FMP27 – Protein FMP27, mitochondrial, Saccharomyces cerevisiae

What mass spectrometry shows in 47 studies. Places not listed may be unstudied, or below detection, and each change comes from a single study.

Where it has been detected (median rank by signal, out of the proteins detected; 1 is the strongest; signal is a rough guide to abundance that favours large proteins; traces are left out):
* cultured cells | rank 2000 of 3700 (36 studies, middle half 1500 to 2400)

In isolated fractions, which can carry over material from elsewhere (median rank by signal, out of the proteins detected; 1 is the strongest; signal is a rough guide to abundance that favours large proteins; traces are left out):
* cultured cells, ER membranes, Elo3 immunoisolation | rank 11 of 2100 (1 study)
* cultured cells, ER membranes, Rtn1 immunoisolation | rank 22 of 1600 (1 study)
* cultured cells, carbonate-washed membranes | rank 100 of 2900 (1 study)
* cultured cells, vacuolar membrane | rank 270 of 2600 (1 study)
* cultured cells, nucleus | rank 330 of 3400 (1 study)
* cultured cells, crude membranes | rank 370 of 3500 (1 study)
* cultured cells, vacuoles | rank 280 of 2000 (1 study)
* cultured cells, mitochondria | rank 890 of 3000 (1 study)

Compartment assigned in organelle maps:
* endoplasmic reticulum | yeast cells

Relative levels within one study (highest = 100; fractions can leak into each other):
* fractions of cultured cells: ER membranes, Rtn1 immunoisolation 100, carbonate-washed membranes 18, crude membranes 8, whole 3

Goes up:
* W303 Saccharomyces cerevisiae cells synchronized in G1 with alpha factor and released | nocodazole mitotic arrest (90 min) vs early S-phase (30 min) after release from G1 | 1.4× (n=3)
* clarified lysate of Saccharomyces cerevisiae BY4742 cells from log-phase culture | desiccated and rehydrated soluble fraction vs total lysate | 1.6× (n=3)

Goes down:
* Saccharomyces cerevisiae cells | 42 °C for 60 min vs 25 °C, Hsf1-depleted Msn2/4-deleted cells | 5.2× (n=3)
* Saccharomyces cerevisiae W303-derived yeast cells | atg13 deletion vs wild type, both under nitrogen starvation | 1.5× (n=3)
* Saccharomyces cerevisiae W303-derived yeast cells | atg13 pho81 double deletion vs wild type, both under nitrogen starvation | 1.7× (n=3)

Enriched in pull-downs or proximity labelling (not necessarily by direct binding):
* GFP-Trap pull-downs from baker's yeast cells | Utp18-GFP pull-down vs GFP alone, both with empty vector | quantified only in Utp18 ev (n=4)

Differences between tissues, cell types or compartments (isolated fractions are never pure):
* Saccharomyces cerevisiae cells expressing Elo3 bait grown in SCD complete medium | Elo3-isolated ER membranes vs whole cell lysate | 27× higher (n=3)
* Saccharomyces cerevisiae cells expressing Rtn1 bait grown in SCD complete medium | Rtn1-isolated ER membranes vs whole cell lysate | 26× higher (n=3)

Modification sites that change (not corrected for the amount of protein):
* S2620 phosphorylation (Q06179): Saccharomyces cerevisiae wild-type cells grown in synthetic dextrose complete medium | nitrogen starvation vs exponential growth, wild type | 2.9× higher (n=6)
* T2020 phosphorylation (Q06179): Saccharomyces cerevisiae cells grown in SD medium | 8 days of starvation vs exponential growth, both untreated | 3.3× lower (n=3)
* T2385 phosphorylation (Q06179): Saccharomyces cerevisiae wild-type cells grown in synthetic dextrose complete medium | nitrogen starvation vs exponential growth, wild type | 1.6× lower (n=6)